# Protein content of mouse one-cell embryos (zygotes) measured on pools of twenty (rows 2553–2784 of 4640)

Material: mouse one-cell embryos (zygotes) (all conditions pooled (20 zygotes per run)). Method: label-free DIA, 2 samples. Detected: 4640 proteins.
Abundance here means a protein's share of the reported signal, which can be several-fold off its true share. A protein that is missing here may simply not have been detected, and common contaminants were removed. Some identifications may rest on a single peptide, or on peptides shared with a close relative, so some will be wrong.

gene	name	abundance (ppm)
Raver1	Ribonucleoprotein PTB-binding 1	31
Slc35a3	UDP-N-acetylglucosamine transporter	31
Mpdz	Multiple PDZ domain protein	31
Xpot	Exportin-T	31
Prkar2a	cAMP-dependent protein kinase type II-alpha regulatory subunit	31
Rad51	DNA repair protein RAD51 homolog 1	31
Auh	Methylglutaconyl-CoA hydratase, mitochondrial	31
Gnl3	Guanine nucleotide-binding protein-like 3	31
Timmdc1	Complex I assembly factor TIMMDC1, mitochondrial	31
Wdr44	WD repeat-containing protein 44	31
Tram1	Translocating chain-associated membrane protein 1	31
Tmpo	Lamina-associated polypeptide 2, isoforms beta/delta/epsilon/gamma	31
Itpk1	Inositol-tetrakisphosphate 1-kinase	31
Prmt5	Protein arginine N-methyltransferase 5	31
Rab3il1	Guanine nucleotide exchange factor for Rab-3A	31
Ap3d1	AP-3 complex subunit delta-1	31
Sec61b	Protein transport protein Sec61 subunit beta	31
Vps36	Vacuolar protein-sorting-associated protein 36	31
Rps24	Small ribosomal subunit protein eS24	31
Babam2	BRISC and BRCA1-A complex member 2	31
Naa38	N-alpha-acetyltransferase 38, NatC auxiliary subunit	31
Timm17a	Mitochondrial import inner membrane translocase subunit Tim17-A	31
Rap2b	Ras-related protein Rap-2b	31
Hook3	Protein Hook homolog 3	31
Shmt1	Serine hydroxymethyltransferase, cytosolic	31
Pdcd2	Programmed cell death protein 2	31
Ppp1r16b	Protein phosphatase 1 regulatory inhibitor subunit 16B	30
Ddah1	N(G),N(G)-dimethylarginine dimethylaminohydrolase 1	30
Adck1	AarF domain-containing protein kinase 1	30
Ewsr1	RNA-binding protein EWS	30
Trappc2	Trafficking protein particle complex subunit 2	30
Stard7	StAR-related lipid transfer protein 7, mitochondrial	30
IntS13	Integrator complex subunit 13	30
Slc15a4	Solute carrier family 15 member 4	30
Nrbp1	Nuclear receptor-binding protein	30
Slit2	Slit homolog 2 protein	30
Smap1	Stromal membrane-associated protein 1	30
Ccna2	Cyclin-A2	30
Vkorc1	Vitamin K epoxide reductase complex subunit 1	30
Smg8	Nonsense-mediated mRNA decay factor SMG8	30
Ifitm3	Interferon-induced transmembrane protein 3	30
Klhl8	Kelch-like protein 8	30
Acsl3	Fatty acid CoA ligase Acsl3	30
Prpf31	U4/U6 small nuclear ribonucleoprotein Prp31	30
Exd1	piRNA biogenesis protein EXD1	30
Cdc73	Parafibromin	30
Tubg2	Tubulin gamma-2 chain	30
Fth1	Ferritin heavy chain	30
Ndufaf5	Arginine-hydroxylase NDUFAF5, mitochondrial	30
Raly	RNA-binding protein Raly	30
Clip2	CAP-Gly domain-containing linker protein 2	30
Cenph	Centromere protein H	30
Ncald	Neurocalcin-delta	30
Ptpn6	Tyrosine-protein phosphatase non-receptor type 6	30
Znf131	Zinc finger protein 131	30
Myo1b	Unconventional myosin-Ib	30
Pip4p1	Type 1 phosphatidylinositol 4,5-bisphosphate 4-phosphatase	30
Myg1	MYG1 exonuclease	30
Ubac1	Ubiquitin-associated domain-containing protein 1	30
Bcl2l1	Bcl-2-like protein 1	30
Riok3	Serine/threonine-protein kinase RIO3	30
Wapl	Wings apart-like protein homolog	30
Lap3	Cytosol aminopeptidase	29
Cdc20	Cell division cycle protein 20 homolog	29
Ergic2	Endoplasmic reticulum-Golgi intermediate compartment protein 2	29
Cops7b	COP9 signalosome complex subunit 7b	29
Mcm3ap	Germinal-center associated nuclear protein	29
Paat	ATPase PAAT	29
Arfgef2	Brefeldin A-inhibited guanine nucleotide-exchange protein 2	29
Epb41l3	Band 4.1-like protein 3	29
Zbtb18	Zinc finger and BTB domain-containing protein 18	29
Otulin	Ubiquitin thioesterase otulin	29
Txnrd3	Thioredoxin reductase 3	29
Osbpl9	Oxysterol-binding protein-related protein 9	29
Trim33	E3 ubiquitin-protein ligase TRIM33	29
Oxa1l	Mitochondrial inner membrane protein OXA1L	29
Ubap2	Ubiquitin-associated protein 2	29
Ranbp2	E3 SUMO-protein ligase RanBP2	29
Mkrn2	E3 ubiquitin-protein ligase makorin-2	29
Galnt2	Polypeptide N-acetylgalactosaminyltransferase 2	29
Btbd1	BTB/POZ domain-containing protein 1	29
Chd1l	Chromodomain-helicase-DNA-binding protein 1-like	29
Chmp4b	Charged multivesicular body protein 4b	29
Adprs	ADP-ribosylhydrolase ARH3	29
Stk38	Serine/threonine-protein kinase 38	29
Med18	Mediator of RNA polymerase II transcription subunit 18	29
Fdx1	Adrenodoxin, mitochondrial	29
Gga2	ADP-ribosylation factor-binding protein GGA2	29
Clptm1l	Lipid scramblase CLPTM1L	29
Htatip2	Protein HTATIP2	29
Nvl	Nuclear valosin-containing protein-like	29
Derl1	Derlin-1	29
Washc5	WASH complex subunit 5	29
Pura	Transcriptional activator protein Pur-alpha	29
Prickle1	Prickle-like protein 1	29
Zfyve19	Abscission/NoCut checkpoint regulator	29
Arfip2	Arfaptin-2	29
Pank4	4'-phosphopantetheine phosphatase	29
Ndc80	Kinetochore protein NDC80 homolog	29
Mta3	Metastasis-associated protein MTA3	29
Xrn2	5'-3' exoribonuclease 2	28
Pcyt1b	Choline-phosphate cytidylyltransferase B	28
Bsdc1	BSD domain-containing protein 1	28
Gar1	H/ACA ribonucleoprotein complex subunit 1	28
Sptlc1	Serine palmitoyltransferase 1	28
Tmed4	Transmembrane emp24 domain-containing protein 4	28
Pip4k2a	Phosphatidylinositol 5-phosphate 4-kinase type-2 alpha	28
Akirin2	Akirin-2	28
Hykk	Hydroxylysine kinase	28
Mydgf	Myeloid-derived growth factor	28
Ppcs	Phosphopantothenate--cysteine ligase	28
Znf451	E3 SUMO-protein ligase ZNF451	28
Phlpp2	PH domain leucine-rich repeat-containing protein phosphatase 2	28
Plec	Plectin	28
Pold3	DNA polymerase delta subunit 3	28
Ubr3	E3 ubiquitin-protein ligase UBR3	28
Khdrbs1	KH domain-containing, RNA-binding, signal transduction-associated protein 1	28
Wasf2	Actin-binding protein WASF2	28
Rrp36	Ribosomal RNA processing protein 36 homolog	28
Stk25	Serine/threonine-protein kinase 25	28
Tinf2	TERF1-interacting nuclear factor 2	28
Wdr76	WD repeat-containing protein 76	28
Rab33b	Ras-related protein Rab-33B	28
Ankrd27	Ankyrin repeat domain-containing protein 27	28
C4b	Complement C4-B	28
Mlh1	DNA mismatch repair protein Mlh1	28
Klhdc2	Kelch domain-containing protein 2	28
Cotl1	Coactosin-like protein	28
Elapor2	Endosome/lysosome-associated apoptosis and autophagy regulator family member 2	28
Palm3	Paralemmin-3	28
Fdxr	NADPH:adrenodoxin oxidoreductase, mitochondrial	28
Fdps	Farnesyl pyrophosphate synthase	28
Ahctf1	Protein ELYS	28
Strbp	Spermatid perinuclear RNA-binding protein	28
Trappc9	Trafficking protein particle complex subunit 9	28
Nsun4	5-cytosine rRNA methyltransferase NSUN4	28
Camkmt	Calmodulin-lysine N-methyltransferase	28
Vim	Vimentin	28
Stx8	Syntaxin-8	28
Cab39	Calcium-binding protein 39	28
Tbc1d9b	TBC1 domain family member 9B	28
Pan3	PAN2-PAN3 deadenylation complex subunit Pan3	27
Ralgps2	Ras-specific guanine nucleotide-releasing factor RalGPS2	27
Mrpl39	Large ribosomal subunit protein mL39	27
Dhx36	ATP-dependent DNA/RNA helicase DHX36	27
Cacybp	Calcyclin-binding protein	27
Apip	Methylthioribulose-1-phosphate dehydratase	27
Dhrs3	Short-chain dehydrogenase/reductase 3	27
Mpc1	Mitochondrial pyruvate carrier 1	27
Emc1	ER membrane protein complex subunit 1	27
Dcaf6	DDB1- and CUL4-associated factor 6	27
Zc3h15	Zinc finger CCCH domain-containing protein 15	27
Yme1l1	ATP-dependent zinc metalloprotease YME1L1	27
Egln1	Egl nine homolog 1	27
Fubp1	Far upstream element-binding protein 1	27
Cttnbp2nl	CTTNBP2 N-terminal-like protein	27
Aida	Axin interactor, dorsalization-associated protein	27
Phc2	Polyhomeotic-like protein 2	27
Itgb1	Integrin beta-1	27
Nolc1	Nucleolar and coiled-body phosphoprotein 1	27
Snap29	Synaptosomal-associated protein 29	27
Luc7l	Putative RNA-binding protein Luc7-like 1	27
Ptrhd1	Putative peptidyl-tRNA hydrolase PTRHD1	27
Nat10	RNA cytidine acetyltransferase	27
Kct2	Keratinocyte-associated transmembrane protein 2	27
Retreg2	Reticulophagy regulator 2	27
Eif2d	Eukaryotic translation initiation factor 2D	27
Fen1	Flap endonuclease 1	27
Ppp1r21	Protein phosphatase 1 regulatory subunit 21	27
Wfs1	Wolframin	27
Lsm2	U6 snRNA-associated Sm-like protein LSm2	27
Afmid	Kynurenine formamidase	27
Agfg2	Arf-GAP domain and FG repeat-containing protein 2	27
Taf5	Transcription initiation factor TFIID subunit 5	27
Ppa2	Inorganic pyrophosphatase 2, mitochondrial	27
Smc1a	Structural maintenance of chromosomes protein 1A	27
Gcdh	Glutaryl-CoA dehydrogenase, mitochondrial	27
Gsto1	Glutathione S-transferase omega-1	27
Atp6v0c	V-type proton ATPase 16 kDa proteolipid subunit c	27
Hnrnpab	Heterogeneous nuclear ribonucleoprotein A/B	26
Tkfc	Triokinase/FMN cyclase	26
Resf1	Retroelement silencing factor 1	26
Mfap1a	Microfibrillar-associated protein 1A	26
Gphn	Gephyrin	26
Col6a6	Collagen alpha-6(VI) chain	26
Atg3	Ubiquitin-like-conjugating enzyme ATG3	26
Ndufv2	NADH dehydrogenase [ubiquinone] flavoprotein 2, mitochondrial	26
Slc25a25	Mitochondrial adenyl nucleotide antiporter SLC25A25	26
Hgs	Hepatocyte growth factor-regulated tyrosine kinase substrate	26
Brd2	Bromodomain-containing protein 2	26
Sgta	Small glutamine-rich tetratricopeptide repeat-containing protein alpha	26
Pfkp	ATP-dependent 6-phosphofructokinase, platelet type	26
Rbm38	RNA-binding protein 38	26
Hpcal1	Hippocalcin-like protein 1	26
Rbpms2	RNA-binding protein with multiple splicing 2	26
Tf	Serotransferrin	26
Agk	Acylglycerol kinase, mitochondrial	26
Snrpa	U1 small nuclear ribonucleoprotein A	26
Kdsr	3-ketodihydrosphingosine reductase	26
Tprg1l	Tumor protein p63-regulated gene 1-like protein	26
Pcyox1l	Prenylcysteine oxidase 1-like	26
Mtpn	Myotrophin	26
Hacd2	Very-long-chain (3R)-3-hydroxyacyl-CoA dehydratase 2	26
Rbm39	RNA-binding protein 39	26
Slc25a14	Brain mitochondrial carrier protein 1	26
Tdrd7	Tudor domain-containing protein 7	26
Prpf38b	Pre-mRNA-splicing factor 38B	26
Cwc22	Pre-mRNA-splicing factor CWC22 homolog	26
Cdc27	Cell division cycle protein 27 homolog	26
Itgav	Integrin alpha-V	26
Pttg1ip	Pituitary tumor-transforming gene 1 protein-interacting protein	26
Atp5f1e	ATP synthase F(1) complex subunit epsilon, mitochondrial	26
Znf207	BUB3-interacting and GLEBS motif-containing protein ZNF207	26
Cr1l	Complement component receptor 1-like protein	26
Tsg101	Tumor susceptibility gene 101 protein	26
Rab31	Ras-related protein Rab-31	26
Atg14	Beclin 1-associated autophagy-related key regulator	26
Mrps5	Small ribosomal subunit protein uS5m	26
Hal	Histidine ammonia-lyase	26
Lrrc8e	Volume-regulated anion channel subunit LRRC8E	26
Psip1	PC4 and SFRS1-interacting protein	26
Angel2	Protein angel homolog 2	25
Bdh1	D-beta-hydroxybutyrate dehydrogenase, mitochondrial	25
Acy1	Aminoacylase-1	25
Ranbp3	Ran-binding protein 3	25
Wdr18	WD repeat-containing protein 18	25
Alg1	Chitobiosyldiphosphodolichol beta-mannosyltransferase	25
Slc44a1	Choline transporter-like protein 1	25
Hif1an	Hypoxia-inducible factor 1-alpha inhibitor	25
Mogs	Mannosyl-oligosaccharide glucosidase	25
Ninj2	Ninjurin-2	25
Isoc1	Isochorismatase domain-containing protein 1	25